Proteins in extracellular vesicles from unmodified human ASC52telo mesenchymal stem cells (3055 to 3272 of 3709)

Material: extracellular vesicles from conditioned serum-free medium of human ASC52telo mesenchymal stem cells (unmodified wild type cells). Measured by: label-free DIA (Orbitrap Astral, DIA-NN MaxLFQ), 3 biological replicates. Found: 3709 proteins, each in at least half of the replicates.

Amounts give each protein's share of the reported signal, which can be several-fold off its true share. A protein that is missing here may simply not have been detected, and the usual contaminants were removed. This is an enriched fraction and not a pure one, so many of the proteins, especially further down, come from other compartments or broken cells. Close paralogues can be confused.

EPHA4 [P54764]; 6.5 ppm
ZNF428 [Q96B54]; 6.5 ppm
STRIP1/STRIP2 [Q5VSL9]; 6.5 ppm
ULBP3 [Q9BZM4]; 6.5 ppm
IPO8 [O15397]; 6.5 ppm
RTCA [O00442]; 6.5 ppm
NMD3 [Q96D46]; 6.5 ppm
FAM184A [Q8NB25]; 6.4 ppm
VPS11 [Q9H270]; 6.4 ppm
MCMBP [Q9BTE3]; 6.4 ppm
COMMD7 [Q86VX2]; 6.4 ppm
KIF2A [O00139]; 6.4 ppm
STAG2/STAG1 [Q8N3U4]; 6.4 ppm
SHFL [Q9NUL5]; 6.4 ppm
TSC22D2 [O75157]; 6.4 ppm
USP11 [P51784]; 6.4 ppm
GTF2A2 [P52657]; 6.4 ppm
NUP54 [Q7Z3B4]; 6.4 ppm
PKN2 [Q16513]; 6.4 ppm
NUP62 [P37198]; 6.4 ppm
ATP5PO [P48047]; 6.3 ppm
ERI3 [O43414]; 6.3 ppm
TBC1D9B [Q66K14]; 6.3 ppm
CARS2 [Q9HA77]; 6.3 ppm
BABAM1 [Q9NWV8]; 6.3 ppm
MT-CO2 [P00403]; 6.3 ppm
OGFOD3 [Q6PK18]; 6.3 ppm
NUDCD2 [Q8WVJ2]; 6.3 ppm
CDC16 [Q13042]; 6.3 ppm
HK2 [P52789]; 6.2 ppm
CC2D1A [Q6P1N0]; 6.2 ppm
COG4 [Q9H9E3]; 6.2 ppm
PIGR [P01833]; 6.2 ppm
SP100 [P23497]; 6.2 ppm
ANGPTL3 [Q9Y5C1]; 6.2 ppm
STAT2 [P52630]; 6.2 ppm
EDEM3 [Q9BZQ6]; 6.2 ppm
MSH2 [P43246]; 6.2 ppm
HS3ST3B1/HS3ST6/HS3ST4/… [Q9Y662]; 6.2 ppm
OSBPL8 [Q9BZF1]; 6.2 ppm
PAFAH1B3 [Q15102]; 6.2 ppm
CDK8 [P49336]; 6.2 ppm
PLXND1 [Q9Y4D7]; 6.2 ppm
KDM1A [O60341]; 6.2 ppm
ARID1B [Q8NFD5]; 6.2 ppm
CNOT2 [Q9NZN8]; 6.2 ppm
GAR1 [Q9NY12]; 6.2 ppm
SLC12A4 [Q9UP95]; 6.2 ppm
NCOR2 [Q9Y618]; 6.2 ppm
ACSS2 [Q9NR19]; 6.2 ppm
CAPN7 [Q9Y6W3]; 6.2 ppm
XPNPEP3 [Q9NQH7]; 6.2 ppm
SMAP2 [Q8WU79]; 6.2 ppm
TBCC [Q15814]; 6.2 ppm
ADAM19 [Q9H013]; 6.2 ppm
GAL3ST4 [Q96RP7]; 6.1 ppm
RNF40 [O75150]; 6.1 ppm
WASHC3 [Q9Y3C0]; 6.1 ppm
SUSD5 [O60279]; 6.1 ppm
ATG5 [Q9H1Y0]; 6.1 ppm
SART1 [O43290]; 6.1 ppm
FBXO3 [Q9UK99]; 6.1 ppm
FOCAD [Q5VW36]; 6.1 ppm
COPZ2 [Q9P299]; 6.1 ppm
UCHL3 [P15374]; 6.1 ppm
SNX17 [Q15036]; 6.1 ppm
GCC2 [Q8IWJ2]; 6.1 ppm
AFDN [P55196]; 6.1 ppm
CYB561A3 [Q8NBI2]; 6 ppm
BYSL [Q13895]; 6 ppm
VDAC3 [Q9Y277]; 6 ppm
CCN4 [O95388]; 6 ppm
PYCR3 [Q53H96]; 6 ppm
PEAK1 [Q9H792]; 6 ppm
NCDN [Q9UBB6]; 6 ppm
ATP13A3 [Q9H7F0]; 6 ppm
NIFK [Q9BYG3]; 6 ppm
UBFD1 [O14562]; 6 ppm
MSTN [O14793]; 6 ppm
NFIC [P08651]; 6 ppm
PIP4K2B [P78356]; 5.9 ppm
GBP2 [P32456]; 5.9 ppm
SEPTIN6 [Q14141]; 5.9 ppm
ARFGAP2 [Q8N6H7]; 5.9 ppm
RNF20 [Q5VTR2]; 5.9 ppm
TNFAIP2 [Q03169]; 5.9 ppm
ARHGAP35 [Q9NRY4]; 5.9 ppm
NTF3 [P20783]; 5.9 ppm
SLC38A7 [Q9NVC3]; 5.9 ppm
BDKRB2 [P30411]; 5.9 ppm
PRMT3 [O60678]; 5.9 ppm
XRN1 [Q8IZH2]; 5.9 ppm
CIT [O14578]; 5.9 ppm
RAB12 [Q6IQ22]; 5.9 ppm
ADAMTSL4 [Q6UY14]; 5.9 ppm
DCAF7 [P61962]; 5.9 ppm
PRPF38B [Q5VTL8]; 5.8 ppm
CSNK1D [P48730]; 5.8 ppm
DCXR [Q7Z4W1]; 5.8 ppm
CDK6 [Q00534]; 5.8 ppm
DIS3L2 [Q8IYB7]; 5.8 ppm
NCK1 [P16333]; 5.8 ppm
UCK2/UCK1 [Q9BZX2]; 5.8 ppm
CC2D1B [Q5T0F9]; 5.8 ppm
TOMM70 [O94826]; 5.8 ppm
PPM1F [P49593]; 5.8 ppm
ANGPTL7 [O43827]; 5.8 ppm
ZNRD2 [O60232]; 5.8 ppm
LZTFL1 [Q9NQ48]; 5.8 ppm
RAB9A/RAB9B [P51151]; 5.8 ppm
DRG1 [Q9Y295]; 5.8 ppm
SPCS3 [P61009]; 5.8 ppm
HIKESHI [Q53FT3]; 5.8 ppm
LLGL1 [Q15334]; 5.8 ppm
INTS13 [Q9NVM9]; 5.8 ppm
PPAT [Q06203]; 5.8 ppm
ACBD6 [Q9BR61]; 5.8 ppm
PLA2R1 [Q13018]; 5.8 ppm
VAV2 [P52735]; 5.8 ppm
CLIP2 [Q9UDT6]; 5.7 ppm
HMGN5 [P82970]; 5.7 ppm
TMX1 [Q9H3N1]; 5.7 ppm
CBL [P22681]; 5.7 ppm
PC [P11498]; 5.7 ppm
LGI1 [O95970]; 5.7 ppm
YIPF5 [Q969M3]; 5.7 ppm
VPS41 [P49754]; 5.7 ppm
NAGPA [Q9UK23]; 5.7 ppm
USP25 [Q9UHP3]; 5.7 ppm
KLHDC4 [Q8TBB5]; 5.7 ppm
ADAR [P55265]; 5.7 ppm
CRLF3 [Q8IUI8]; 5.7 ppm
POLR2C [P19387]; 5.6 ppm
EXOSC8 [Q96B26]; 5.6 ppm
PPP1R12C [Q9BZL4]; 5.6 ppm
PHYKPL [Q8IUZ5]; 5.6 ppm
TUBGCP2 [Q9BSJ2]; 5.6 ppm
EHD3 [Q9NZN3]; 5.6 ppm
STXBP5 [Q5T5C0]; 5.6 ppm
AKT1S1 [Q96B36]; 5.6 ppm
TMEM165 [Q9HC07]; 5.6 ppm
PRKAG1 [P54619]; 5.6 ppm
ITCH [Q96J02]; 5.6 ppm
ARHGEF12 [Q9NZN5]; 5.5 ppm
SYMPK [Q92797]; 5.5 ppm
NUP88 [Q99567]; 5.5 ppm
PIP4P1 [Q86T03]; 5.5 ppm
PSG3/PSG8/PSG1/… [Q16557]; 5.5 ppm
TTLL12 [Q14166]; 5.5 ppm
TXNDC16 [Q9P2K2]; 5.5 ppm
DHX36 [Q9H2U1]; 5.5 ppm
COG2 [Q14746]; 5.5 ppm
SGCE [O43556]; 5.5 ppm
PELO [Q9BRX2]; 5.5 ppm
PUS7 [Q96PZ0]; 5.5 ppm
PPP6R1 [Q9UPN7]; 5.5 ppm
PFDN4 [Q9NQP4]; 5.5 ppm
KCMF1 [Q9P0J7]; 5.5 ppm
GPR107 [Q5VW38]; 5.5 ppm
SEL1L [Q9UBV2]; 5.5 ppm
CLNS1A [P54105]; 5.5 ppm
TBC1D15 [Q8TC07]; 5.5 ppm
GGA2/GGA3/GGA1 [Q9UJY4]; 5.4 ppm
TOE1 [Q96GM8]; 5.4 ppm
TMED8 [Q6PL24]; 5.4 ppm
UROC1 [Q96N76]; 5.4 ppm
BAG5 [Q9UL15]; 5.4 ppm
NCAPG2 [Q86XI2]; 5.4 ppm
ZNF330 [Q9Y3S2]; 5.4 ppm
STX8 [Q9UNK0]; 5.4 ppm
PAFAH1B2 [P68402]; 5.4 ppm
UCHL1 [P09936]; 5.4 ppm
SCYL2 [Q6P3W7]; 5.4 ppm
MVB12B [Q9H7P6]; 5.4 ppm
PDLIM2 [Q96JY6]; 5.4 ppm
ALDH1B1 [P30837]; 5.4 ppm
CLASP1/CLASP2 [Q7Z460]; 5.4 ppm
COMMD3 [Q9UBI1]; 5.3 ppm
LRP11 [Q86VZ4]; 5.3 ppm
ZC3HC1 [Q86WB0]; 5.3 ppm
MAEA [Q7L5Y9]; 5.3 ppm
REPS1 [Q96D71]; 5.3 ppm
PTHLH [P12272]; 5.3 ppm
NUDT2 [P50583]; 5.3 ppm
SRP54 [P61011]; 5.3 ppm
ZC3H18 [Q86VM9]; 5.3 ppm
JUNB/JUND/JUN [P17275]; 5.2 ppm
UBE4B [O95155]; 5.2 ppm
CEP55 [Q53EZ4]; 5.2 ppm
LACTB2 [Q53H82]; 5.2 ppm
RBM12B [Q8IXT5]; 5.2 ppm
PAAF1 [Q9BRP4]; 5.2 ppm
ARHGEF10 [O15013]; 5.2 ppm
PLEKHM2 [Q8IWE5]; 5.2 ppm
CEP43 [O95684]; 5.2 ppm
HECTD3 [Q5T447]; 5.2 ppm
MMS19 [Q96T76]; 5.2 ppm
PPP3CC [P48454]; 5.2 ppm
POF1B [Q8WVV4]; 5.2 ppm
ARRB1 [P49407]; 5.2 ppm
OPA1 [O60313]; 5.2 ppm
FRZB [Q92765]; 5.2 ppm
APOBEC3G [Q9HC16]; 5.2 ppm
ANLN [Q9NQW6]; 5.2 ppm
SNX8 [Q9Y5X2]; 5.1 ppm
NT5DC1 [Q5TFE4]; 5.1 ppm
CADPS/CADPS2 [Q9ULU8]; 5.1 ppm
PAK1 [Q13153]; 5.1 ppm
DCAF6 [Q58WW2]; 5.1 ppm
MARCKSL1 [P49006]; 5.1 ppm
ARIH2 [O95376]; 5.1 ppm
RANBP6 [O60518]; 5.1 ppm
TMX3 [Q96JJ7]; 5.1 ppm
FRYL [O94915]; 5.1 ppm
DOCK5 [Q9H7D0]; 5.1 ppm
ACYP2 [P14621]; 5.1 ppm
SMARCA1 [P28370]; 5.1 ppm
BAIAP2 [Q9UQB8]; 5.1 ppm